# Small molecules in blood plasma of mice colonized with human gut microbiota, 6 days after inoculation (positive-mode LC-MS)

Mice were inoculated with a human gut microbial community, and EDTA plasma was prepared from peripheral blood 6 days afterwards. Metabolites were measured by reversed-phase liquid chromatography with time-of-flight mass spectrometry in positive ion mode, which favours amines and other basic compounds.

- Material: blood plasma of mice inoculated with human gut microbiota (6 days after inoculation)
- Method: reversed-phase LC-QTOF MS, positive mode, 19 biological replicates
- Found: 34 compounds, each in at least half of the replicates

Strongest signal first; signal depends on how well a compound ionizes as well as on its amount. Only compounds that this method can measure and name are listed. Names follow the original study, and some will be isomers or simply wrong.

| metabolite | seen in |
| --- | --- |
| Leucine | 19/19 |
| Tryptophan | 19/19 |
| Nicotinamide | 19/19 |
| Tyrosine | 19/19 |
| Isoleucine | 19/19 |
| Methionine | 19/19 |
| Valine | 19/19 |
| Pantothenic acid | 19/19 |
| IMP | 15/19 |
| 5-Oxoproline | 18/19 |
| Carnitine | 18/19 |
| Uridine | 15/19 |
| Citric acid | 19/19 |
| Uric acid | 19/19 |
| Hypoxanthine | 19/19 |
| Ophthalmic acid | 19/19 |
| Hippuric acid | 15/19 |
| 5'-Methylthioadenosine | 19/19 |
| Kynurenine | 19/19 |
| Xanthine | 17/19 |
| Adenosine | 15/19 |
| Guanine | 16/19 |
| N-Acetyltryptophan | 19/19 |
| Xanthurenic acid | 18/19 |
| N-Acetylmethionine | 18/19 |
| N-Acetylleucine | 19/19 |
| Xanthosine monophosphate | 17/19 |
| Xanthosine | 17/19 |
| Riboflavin | 13/19 |
| Asparagine | 18/19 |
| 4-Acetamidobutanoic acid | 16/19 |
| 3-Methoxytyrosine | 14/19 |
| 2-Oxoglutaric acid | 13/19 |
| Thyroxine | 15/19 |

Branched-chain and aromatic amino acids (leucine, isoleucine, valine, tryptophan, tyrosine) together with nicotinamide and methionine lead the list, fitting plasma analysed in positive mode. Kynurenine and xanthurenic acid from tryptophan catabolism and carnitine are also detected. Purine breakdown products such as IMP and hypoxanthine can be raised by delays before plasma is separated from blood cells.